== CHKov2 (CHK domain ov2) in Drosophila melanogaster ==

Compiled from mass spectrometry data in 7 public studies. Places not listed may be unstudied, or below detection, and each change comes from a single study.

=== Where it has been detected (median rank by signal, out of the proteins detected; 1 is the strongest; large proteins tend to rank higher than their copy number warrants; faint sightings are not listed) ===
- S2R+ cells	no. 1600 of 4200 (1 study)
- head	no. 2800 of 5800 (2 studies, 2100 to 3400)
- prepupa	no. 3800 of 6900 (1 study)

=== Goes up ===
- fat body of third instar Drosophila melanogaster larvae | POLγ exonuclease-deficient mtDNA mutator vs tamas wild-type control | 7-fold (n=4)
- dissected guts of adult female Drosophila melanogaster | P. entomophila infection (16 h) vs uninfected | 2.6-fold (n=5)
- whole third instar Drosophila melanogaster larvae | POLγ exonuclease-deficient mtDNA mutator vs tamas wild-type control | 1.9-fold (n=4)

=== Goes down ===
- indirect flight muscles of adult Drosophila melanogaster | salm knockdown vs wild type | 1.8-fold (n=2)
- whole third instar Drosophila melanogaster larvae | heterozygous atg2 mutation vs mtDNA mutator alone | 1.9-fold (n=4)
- whole third instar Drosophila melanogaster larvae | heterozygous dilp1 mutation vs mtDNA mutator alone | 2-fold (n=4)
- whole third instar Drosophila melanogaster larvae | heterozygous tim14 mutation vs mtDNA mutator alone | 1.7-fold (n=4)

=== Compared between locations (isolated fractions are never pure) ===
- Drosophila melanogaster | jump muscle vs flight muscle | 2.3-fold lower (n=2)